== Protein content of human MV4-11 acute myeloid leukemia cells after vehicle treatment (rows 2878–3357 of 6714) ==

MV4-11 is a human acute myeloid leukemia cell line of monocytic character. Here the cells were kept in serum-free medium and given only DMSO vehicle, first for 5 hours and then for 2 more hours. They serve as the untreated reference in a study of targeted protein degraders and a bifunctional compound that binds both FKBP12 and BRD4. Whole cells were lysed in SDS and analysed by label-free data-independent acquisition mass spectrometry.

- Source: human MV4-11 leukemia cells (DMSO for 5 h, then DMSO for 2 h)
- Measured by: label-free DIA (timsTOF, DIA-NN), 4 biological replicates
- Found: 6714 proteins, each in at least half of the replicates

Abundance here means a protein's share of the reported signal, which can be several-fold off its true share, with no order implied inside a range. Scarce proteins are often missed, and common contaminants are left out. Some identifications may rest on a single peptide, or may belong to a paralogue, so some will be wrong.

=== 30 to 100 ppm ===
- AAMDC
- AAR2
- AARS2
- ABCB8
- ACADS
- ACBD3
- ACOX3
- ACP2
- ADA2
- ADAP1
- ADO
- AFDN
- AFG2A
- AGAP3
- AGFG1
- ALDH2
- ALG1
- ALG5
- ALG9
- ANKFY1
- ANKRD17
- ANKRD44
- ANPEP
- AP1G2
- APAF1
- APOO
- APPL1
- ARFGEF1
- ARHGEF18
- ARL6IP1
- ARL6IP6
- ARMC10
- ASCC2
- ASDURF
- ASNS
- ASPSCR1
- ATP2B1
- ATP6AP2
- AVL9
- B3GAT3
- B3GNT7
- B4GALT1
- BAZ1A
- BCCIP
- BICD2
- BLOC1S5
- BOD1L1
- BRAT1
- BRCC3
- BUD23
- C11orf68
- CAMK2D
- CAPN7
- CCDC51
- CCDC88B
- CCDC9
- CD180
- CD37
- CD82
- CDC123
- CDK5RAP3
- CHEK2
- CHSY1
- CIAO1
- CIAO2A
- CISD2
- CKS1B
- CLPTM1
- CNOT2
- CNOT3
- COG2
- COG5
- COMMD4
- COQ6
- COQ7
- CRTAP
- CRYZ
- CSNK1D
- CSNK2A1
- CTCF
- CTR9
- CTSB
- CUSTOS
- CYBRD1
- CYP20A1
- DCAKD
- DCUN1D1
- DDAH2
- DDX41
- DDX49
- DENND4B
- DGLUCY
- DHTKD1
- DIS3L2
- DMAP1
- DNAAF10
- DNAJC21
- DNAJC5
- DOCK5
- DPY19L3
- DPY30
- EDC3
- EEA1
- EEF2K
- EEFSEC
- EGLN1
- ELL
- EMC4
- EMC6
- EML3
- EML4
- ENY2
- EOGT
- EP400
- ERLEC1
- EXOC1
- EXOSC4
- EXOSC8
- EYA3
- F13A1
- FAHD2A
- FAM120B
- FBXL20
- FCGR2A
- FHOD1
- FIBP
- FLT3
- FN3KRP
- FNTA
- FOCAD
- FOXK1
- FOXRED1
- FRYL
- FXR2
- FYTTD1
- GALNT7
- GFPT1
- GLG1
- GLI3
- GLIPR2
- GLT8D1
- GNB1L
- GOLGA2
- GOLGA3
- GOSR1
- GOT1
- GPCPD1
- GPHN
- GRAMD4
- GRN
- GSK3A
- GSTZ1
- GTF2B
- GTF2F1
- GTF3C3
- GTF3C5
- H2AC6
- HAGH
- HAUS4
- HAUS5
- HDAC4
- HECTD3
- HIKESHI
- HMGCL
- HSPA13
- HTRA2
- ICAM1
- ICAM3
- IDH3G
- IL17RA
- IL18
- ILVBL
- INF2
- INPPL1
- INTS13
- INTS6
- IPO11
- IPO8
- IRF8
- ISG15
- ITPA
- ITSN2
- JMJD6
- KDM2A
- KDM2B
- KIAA0930
- KIAA2013
- KIF11
- KIF22
- KIF23
- KPNA1
- LAMTOR2
- LAPTM5
- LARP4B
- LARS2
- LCMT1
- LDHAL6B
- LLPH
- LRMDA
- LSM1
- LSM14A
- LYPLA2
- LYPLAL1
- LYRM4
- MAD1L1
- MAEA
- MAFG
- MAN2A1
- MAPK3
- MAPKAPK3
- MAU2
- MCCC1
- MED10
- MED17
- MED24
- MED4
- MEPCE
- MESD
- METAP2
- METTL1
- MFSD1
- Mgu
- MIEF1
- MLYCD
- MMGT1
- MOB3A
- MON2
- MPP1
- MROH1
- MRPL48
- MRPS11
- MRPS30
- MSRA
- MT-ATP8
- MTA1
- MTFP1
- MTIF2
- MTX2
- MYEF2
- MYO9B
- NAPG
- NCDN
- NCF2
- NCK2
- NCKIPSD
- NDRG3
- NEK7
- NELFB
- NFKB1
- NGLY1
- NIP7
- NIPBL
- NIT1
- NLE1
- NMRAL1
- NOC3L
- NOC4L
- NOL11
- NOL6
- NOL7
- NOP9
- NOTCH1
- NPLOC4
- NQO1
- NR3C1
- NSA2
- NT5C
- NUBP2
- NUCB1
- NUDT1
- NUDT16L1
- NUDT8
- NUP133
- NUP35
- OARD1
- OPLAH
- OSBPL8
- OXA1L
- PACC1
- PBXIP1
- PCID2
- PDCL
- PDLIM2
- PGM1
- PHF6
- PHPT1
- PIGBOS1
- PIGS
- PIGT
- PIK3CD
- PIP4K2B
- PIP5K1C
- PITX1
- PKN2
- PLCB3
- PML
- POLR2K
- POLR2L
- POLR3F
- PPAN
- PPIL2
- PPP1CC
- PPP1R9B
- PPP2R5A
- PPP5C
- PPWD1
- PRAF2
- PRB3
- PRIM1
- PRPSAP1
- PSMB9
- PSMD9
- PTMA
- PTPN23
- PUM1
- PURA
- PWP1
- QNG1
- R3HCC1
- RAB31
- RAB33B
- RAB3GAP2
- RABL3
- RALB
- RBM33
- RBM34
- RBM42
- RBM43
- RCL1
- RCN1
- RDX
- RETREG3
- RFC1
- RFX5
- RGS14
- RING1
- RIPK1
- RIPK2
- RMC1
- RMDN3
- RNASE3
- RNASE6
- RNF20
- RNF40
- RNGTT
- RPL26L1
- RPL36A
- RPL37
- RPP25L
- RPTOR
- RRAS
- RREB1
- RUNX1
- RXRA
- S100A8
- SAMD9
- SCAF11
- SCFD1
- SCLY
- SCYL1
- SCYL2
- SEC24B
- SEL1L
- SEPHS1
- SERPINF1
- SFXN4
- SH3GLB1
- SHCBP1
- SHKBP1
- SHMT1
- SIPA1
- SIRPA
- SIRT2
- SKIC2
- SKP2
- SLC25A20
- SLC27A1
- SMAP1
- SMG9
- SMNDC1
- SNF8
- SNX12
- SNX20
- SNX4
- SP100
- SPAST
- SPC24
- SPG21
- SPOUT1
- SQLE
- SRPK1
- SSH3
- STAG1
- STAM2
- STAT3
- STAU2
- STIM1
- STK11IP
- STRN
- STX4
- STX5
- SUMO2
- SWAP70
- SYAP1
- SYT15
- TAF15
- TAF6
- TBC1D17
- TDP1
- TEX10
- TEX30
- TEX44
- TGFBRAP1
- THEM6
- THUMPD1
- TIMELESS
- TIMM10
- TMED8
- TMEM106B
- TMT1A
- TOM1
- TP53I3
- TPRKB
- TRABD
- TRAPPC11
- TRAPPC12
- TRAPPC8
- TRIM24
- TRIM33
- TRIP10
- TRIP6
- TRMT2A
- TTC38
- TTYH3
- TUBGCP4
- UAP1
- UBA7
- UBAC2
- UBAP2
- UBE2C
- UBE2H
- UBE2Z
- UBL5
- UBP1
- UBR7
- UCK2
- UGDH
- UHRF2
- UNG
- URB2
- USF2
- USP19
- USP4
- UTP20
- VPS35L
- VPS39
- VPS51
- WAPL
- WASH3P/WASH2P
- WDHD1
- WDR33
- WDR4
- WDR41
- WDR55
- WDR70
- WDR75
- WDR89
- XPC
- XPO4
- YJU2
- YLPM1
- YTHDC2
- ZC3HC1
- ZFC3H1
- ZMYM4
- ZNF185
- ZNF638
- ZNF787
- ZNF93
- ZNG1A